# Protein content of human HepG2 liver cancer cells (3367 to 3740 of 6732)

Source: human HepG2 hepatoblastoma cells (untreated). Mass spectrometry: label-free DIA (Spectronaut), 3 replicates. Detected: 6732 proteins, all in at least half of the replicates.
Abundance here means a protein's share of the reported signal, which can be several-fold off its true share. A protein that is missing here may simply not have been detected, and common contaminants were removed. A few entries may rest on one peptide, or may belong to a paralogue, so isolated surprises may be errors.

gene	protein_id	share (ppm)	found_in
BRCC3	P46736	32	3/3
ADGRG6	Q86SQ4	32	3/3
REXO2	Q9Y3B8	32	3/3
TFB2M	Q9H5Q4	32	3/3
RCC1L	Q96I51	32	3/3
MDC1	Q14676	32	3/3
MVK	Q03426	32	3/3
WIPF2	Q8TF74	32	3/3
RPE	Q96AT9	32	3/3
SIRT3	Q9NTG7	32	3/3
EEFSEC	P57772	32	3/3
STK24	Q9Y6E0	32	3/3
MINPP1	Q9UNW1	32	3/3
DDX52	Q9Y2R4	32	3/3
ANXA3	P12429	32	3/3
RPRD2	Q5VT52	32	3/3
CD2AP	Q9Y5K6	32	3/3
UAP1	Q16222	32	3/3
PHKB	Q93100	32	3/3
NADK2	Q4G0N4	32	3/3
ACSF3	Q4G176	32	3/3
CIB1	Q99828	32	3/3
SCML2	Q9UQR0	32	3/3
SEPHS2	Q99611	32	3/3
FBXO3	Q9UK99	32	3/3
POLE3	Q9NRF9	32	3/3
RELA	Q04206	32	3/3
INO80E	Q8NBZ0	32	3/3
KIFBP	Q96EK5	31	3/3
RBMXL1	Q96E39	31	3/3
DHX32	Q7L7V1	31	3/3
WDR55	Q9H6Y2	31	3/3
RECQL	P46063	31	3/3
DDX10	Q13206	31	3/3
PLRG1	O43660	31	3/3
SGSH	P51688	31	3/3
STAM	Q92783	31	3/3
NCAPH	Q15003	31	3/3
GTPBP6	O43824	31	3/3
CCDC22	O60826	31	3/3
CAP2	P40123	31	3/3
MYEF2	Q9P2K5	31	3/3
ZNF787	Q6DD87	31	3/3
POLD2	P49005	31	3/3
NOP10	Q9NPE3	31	3/3
ORC4	O43929	31	3/3
GLA	P06280	31	3/3
RTCA	O00442	31	3/3
PLBD2	Q8NHP8	31	3/3
CNOT2	Q9NZN8	31	3/3
TAF6	P49848	31	3/3
RBM45	Q8IUH3	31	3/3
DIMT1	Q9UNQ2	31	3/3
CBX2	Q14781	31	3/3
FILIP1L	Q4L180	31	3/3
PON3	Q15166	31	3/3
MYLK	Q15746	31	3/3
NUDT3	O95989	31	3/3
PARP2	Q9UGN5	31	3/3
FAM114A1	Q8IWE2	31	3/3
YIPF2	Q9BWQ6	31	3/3
PBRM1	Q86U86	31	3/3
LAMTOR1	Q6IAA8	31	3/3
GDAP1	Q8TB36	31	3/3
CD55	P08174	31	3/3
ATG2A	Q2TAZ0	31	3/3
STX17	P56962	31	3/3
SIPA1L3	O60292	31	3/3
TSPAN9	O75954	31	3/3
WDR74	Q6RFH5	31	3/3
HIP1	O00291	31	3/3
PHF10	Q8WUB8	31	3/3
DRG2	P55039	31	3/3
TAP1	Q03518	31	3/3
ZNF638	Q14966	31	3/3
NOSIP	Q9Y314	31	3/3
SGPL1	O95470	31	3/3
NUMBL	Q9Y6R0	31	3/3
DCTN4	Q9UJW0	31	3/3
CPS1	P31327	31	3/3
SKIC3	Q6PGP7	31	3/3
NCKIPSD	Q9NZQ3	31	3/3
GPX1	P07203	31	3/3
KNOP1	Q1ED39	31	3/3
GFER	P55789	30	3/3
TRMT11	Q7Z4G4	30	3/3
CFB	P00751	30	3/3
ZNF598	Q86UK7	30	3/3
MAP1S	Q66K74	30	3/3
INTS7	Q9NVH2	30	3/3
KDM3B	Q7LBC6	30	3/3
DNAJC13	O75165	30	3/3
NAA30	Q147X3	30	3/3
RPTOR	Q8N122	30	3/3
LSM1	O15116	30	3/3
RNF123	Q5XPI4	30	3/3
GTF2B	Q00403	30	3/3
NME2P1	O60361	30	3/3
TIMM8A	O60220	30	3/3
MRPS30	Q9NP92	30	3/3
ASCC2	Q9H1I8	30	3/3
UBAC2	Q8NBM4	30	3/3
CC2D1B	Q5T0F9	30	3/3
FHL2	Q14192	30	3/3
LGMN	Q99538	30	3/3
DCAF11	Q8TEB1	30	3/3
HMGCS1	Q01581	30	3/3
TBC1D5	Q92609	30	3/3
GOSR1	O95249	30	3/3
RBM12B	Q8IXT5	30	3/3
SLC47A1	Q96FL8	30	3/3
CCNB1	P14635	30	3/3
HSPA13	P48723	30	3/3
PISD	Q9UG56	30	3/3
ASRGL1	Q7L266	30	3/3
CCNL1	Q9UK58	30	3/3
RTN4IP1	Q8WWV3	30	3/3
SUPT4H1	P63272	30	3/3
GCFC2	P16383	30	3/3
PNO1	Q9NRX1	30	3/3
NTPCR	Q9BSD7	30	3/3
TBC1D15	Q8TC07	30	3/3
GYS1	P13807	30	3/3
XXYLT1	Q8NBI6	30	3/3
SFXN4	Q6P4A7	30	3/3
ABCC2	Q92887	30	3/3
RNF121	Q9H920	30	3/3
RCOR3	Q9P2K3	30	3/3
CHD1	O14646	30	3/3
PPCS	Q9HAB8	30	3/3
RPF2	Q9H7B2	30	3/3
FMC1	Q96HJ9	30	3/3
DIP2A	Q14689	30	3/3
RBM19	Q9Y4C8	30	3/3
UBA5	Q9GZZ9	30	3/3
HACD2	Q6Y1H2	30	3/3
ABHD11	Q8NFV4	30	3/3
ADH4	P08319	30	3/3
ATXN2	Q99700	29	3/3
S100A16	Q96FQ6	29	3/3
CSNK1D	P48730	29	3/3
SRFBP1	Q8NEF9	29	3/3
ITSN2	Q9NZM3	29	3/3
APLP2	Q06481	29	3/3
CDC23	Q9UJX2	29	3/3
UXS1	Q8NBZ7	29	3/3
ABLIM1	O14639	29	3/3
SLC25A24	Q6NUK1	29	3/3
MXRA7	P84157	29	3/3
MRI1	Q9BV20	29	3/3
CYP20A1	Q6UW02	29	3/3
TAF5	Q15542	29	3/3
CSDE1	O75534	29	3/3
ARRB1	P49407	29	3/3
ATP6V0C	P27449	29	3/3
CCDC51	Q96ER9	29	3/3
MTPAP	Q9NVV4	29	3/3
POU2F1	P14859	29	3/3
RNF5	Q99942	29	3/3
NCOA5	Q9HCD5	29	3/3
EPB41L5	Q9HCM4	29	3/3
ASCC1	Q8N9N2	29	3/3
NRF1	Q16656	29	3/3
UFSP2	Q9NUQ7	29	3/3
LIMS1	P48059	29	3/3
PGM5	Q15124	29	3/3
UBE2G2	P60604	29	3/3
ERBB3	P21860	29	3/3
RABGGTB	P53611	29	3/3
AURKB	Q96GD4	29	3/3
PPFIA1	Q13136	29	3/3
TRAPPC6B	Q86SZ2	29	3/3
AFG2A	Q8NB90	29	3/3
NHERF2	Q15599	29	3/3
C9orf78	Q9NZ63	29	3/3
PML	P29590	29	3/3
DCAF7	P61962	29	3/3
GSC	P56915	29	3/3
SHFL	Q9NUL5	29	3/3
TBC1D24	Q9ULP9	29	3/3
GTF2H3	Q13889	29	3/3
RBM47	A0AV96	29	3/3
ERCC3	P19447	29	3/3
LIG1	P18858	29	3/3
FOCAD	Q5VW36	29	3/3
TRIM15	Q9C019	29	3/3
TRIM47	Q96LD4	29	3/3
MED23	Q9ULK4	29	3/3
GNAI1	P63096	29	3/3
AGL	P35573	29	3/3
BET1	O15155	29	3/3
TNKS1BP1	Q9C0C2	29	3/3
EPS15	P42566	29	3/3
ATPAF2	Q8N5M1	29	3/3
PDSS2	Q86YH6	29	3/3
RALGAPA1	Q6GYQ0	29	3/3
PHACTR4	Q8IZ21	29	3/3
UQCC3	Q6UW78	29	3/3
SLC39A11	Q8N1S5	29	3/3
CLIP1	P30622	29	3/3
POLR2D	O15514	28	3/3
NIPA1	Q7RTP0	28	3/3
ARHGAP35	Q9NRY4	28	3/3
RBL2	Q08999	28	3/3
PHRF1	Q9P1Y6	28	3/3
FADS1	O60427	28	3/3
EPG5	Q9HCE0	28	3/3
SIGMAR1	Q99720	28	3/3
LNPEP	Q9UIQ6	28	3/3
KIF3B	O15066	28	3/3
GEMIN7	Q9H840	28	3/3
BRIX1	Q8TDN6	28	3/3
CTSL	P07711	28	3/3
TMEM87A	Q8NBN3	28	3/3
PRKCD	Q05655	28	3/3
RABL6	Q3YEC7	28	3/3
RPS6KA1	Q15418	28	3/3
TCAF1	Q9Y4C2	28	3/3
OCIAD1	Q9NX40	28	3/3
TNXB	P22105	28	3/3
ATP6AP1	Q15904	28	3/3
CCNL2	Q96S94	28	3/3
EI24	O14681	28	3/3
HOOK1	Q9UJC3	28	3/3
EGFR	P00533	28	3/3
GPHN	Q9NQX3	28	3/3
NAALADL1	Q9UQQ1	28	3/3
UBAP2	Q5T6F2	28	3/3
PTPN12	Q05209	28	3/3
DDX51	Q8N8A6	28	3/3
POLR1F	Q3B726	28	3/3
LIPA	P38571	28	3/3
HINT3	Q9NQE9	28	3/3
GCC1	Q96CN9	28	3/3
CHMP4A	Q9BY43	28	3/3
TOM1	O60784	28	3/3
DGLUCY	Q7Z3D6	28	3/3
PRCC	Q92733	28	3/3
PANK4	Q9NVE7	28	3/3
CYP4F2	P78329	28	3/3
PPT2	Q9UMR5	28	3/3
TOX4	O94842	28	3/3
RPS23	P62266	28	3/3
SMARCAD1	Q9H4L7	28	3/3
MAP2K2	P36507	28	3/3
NMD3	Q96D46	28	3/3
MAD2L1BP	Q15013	28	3/3
HSPA14	Q0VDF9	28	3/3
MCM3AP	O60318	28	3/3
TES	Q9UGI8	28	3/3
MTA2	O94776	28	3/3
MARCHF5	Q9NX47	28	3/3
SLC27A1	Q6PCB7	28	3/3
IRF2BP1	Q8IU81	28	3/3
PCIF1	Q9H4Z3	28	3/3
PRKACA	P17612	28	3/3
CTU2	Q2VPK5	28	3/3
DCP1A	Q9NPI6	28	3/3
ARGLU1	Q9NWB6	28	2/3
UBE2E3	Q969T4	28	3/3
ACAD10	Q6JQN1	27	3/3
ARMC1	Q9NVT9	27	3/3
MORF4L1	Q9UBU8	27	3/3
SCOC	Q9UIL1	27	3/3
KRAS	P01116	27	3/3
INTS2	Q9H0H0	27	3/3
CRKL	P46109	27	3/3
CIAPIN1	Q6FI81	27	3/3
TNFAIP8L2	Q6P589	27	3/3
GNPDA1	P46926	27	3/3
CNPY4	Q8N129	27	3/3
DCTD	P32321	27	3/3
LAMTOR3	Q9UHA4	27	3/3
OCLN	Q16625	27	3/3
RBM27	Q9P2N5	27	3/3
CDCA8	Q53HL2	27	3/3
JPT2	Q9H910	27	3/3
MCMBP	Q9BTE3	27	3/3
STK25	O00506	27	3/3
TRAPPC1	Q9Y5R8	27	3/3
THBS1	P07996	27	3/3
PMS1	P54277	27	3/3
GOLGA7	Q7Z5G4	27	3/3
TRUB1	Q8WWH5	27	3/3
CD276	Q5ZPR3	27	3/3
CLK3	P49761	27	3/3
PROS1	P07225	27	3/3
ENAH	Q8N8S7	27	3/3
PEF1	Q9UBV8	27	3/3
EPN1	Q9Y6I3	27	3/3
MORC3	Q14149	27	3/3
OSTC	Q9NRP0	27	3/3
CDC40	O60508	27	3/3
RRM2	P31350	27	3/3
STRN	O43815	27	3/3
POMGNT2	Q8NAT1	27	3/3
MTR	Q99707	27	3/3
LEMD3	Q9Y2U8	27	3/3
DYNLT1	P63172	27	3/3
CTCF	P49711	27	3/3
MB21D2	Q8IYB1	27	3/3
CHEK2	O96017	27	3/3
YTHDF1	Q9BYJ9	27	3/3
PLS1	Q14651	27	3/3
OSBPL9	Q96SU4	27	3/3
MMGT1	Q8N4V1	27	3/3
STXBP5	Q5T5C0	27	3/3
ADSS1	Q8N142	27	3/3
GPD1	P21695	27	3/3
IL1RN	P18510	27	3/3
KHK	P50053	27	3/3
KIF4A	O95239	27	3/3
CDC42EP1	Q00587	27	3/3
GMPPA	Q96IJ6	27	3/3
SMARCA2	P51531	27	3/3
BDH2	Q9BUT1	27	3/3
SNX4	O95219	27	3/3
ANLN	Q9NQW6	27	3/3
UCK2	Q9BZX2	27	3/3
NELFA	Q9H3P2	27	3/3
ACTR10	Q9NZ32	27	3/3
HRAS	P01112	27	3/3
SIN3A	Q96ST3	27	3/3
VAV2	P52735	27	3/3
METTL16	Q86W50	27	3/3
PPP1R9B	Q96SB3	27	3/3
ACSS2	Q9NR19	27	3/3
METTL17	Q9H7H0	27	3/3
ZNRD2	O60232	27	3/3
DICER1	Q9UPY3	27	3/3
KHDRBS3	O75525	27	3/3
BPTF	Q12830	27	3/3
MEAK7	Q6P9B6	27	3/3
TADA2B	Q86TJ2	26	3/3
DBR1	Q9UK59	26	3/3
WDR48	Q8TAF3	26	3/3
RALGAPB	Q86X10	26	3/3
MRPL42	Q9Y6G3	26	3/3
KYAT3	Q6YP21	26	3/3
GDE1	Q9NZC3	26	3/3
GCHFR	P30047	26	3/3
KIF1B	O60333	26	3/3
DDX55	Q8NHQ9	26	3/3
RSPRY1	Q96DX4	26	3/3
XIAP	P98170	26	3/3
PIH1D1	Q9NWS0	26	3/3
TRMT1L	Q7Z2T5	26	3/3
GPX7	Q96SL4	26	3/3
GOLIM4	O00461	26	3/3
TBCK	Q8TEA7	26	3/3
PPP4R1	Q8TF05	26	3/3
BRD3	Q15059	26	3/3
VPS25	Q9BRG1	26	3/3
MCU	Q8NE86	26	3/3
INTS5	Q6P9B9	26	3/3
KDSR	Q06136	26	3/3
SERPINA5	P05154	26	3/3
CASP8	Q14790	26	3/3
CASD1	Q96PB1	26	2/3
NUP42	O15504	26	3/3
CUL5	Q93034	26	3/3
LRRFIP1	Q32MZ4	26	3/3
METTL5	Q9NRN9	26	3/3
IGSF8	Q969P0	26	3/3
SCAF11	Q99590	26	3/3
KNTC1	P50748	26	3/3
TIGAR	Q9NQ88	26	3/3
PTPRA	P18433	26	3/3
RNF114	Q9Y508	26	3/3
FAM234A	Q9H0X4	26	3/3
PFDN1	O60925	26	3/3
MRRF	Q96E11	26	3/3
POLR3D	P05423	26	3/3
TBP	P20226	26	3/3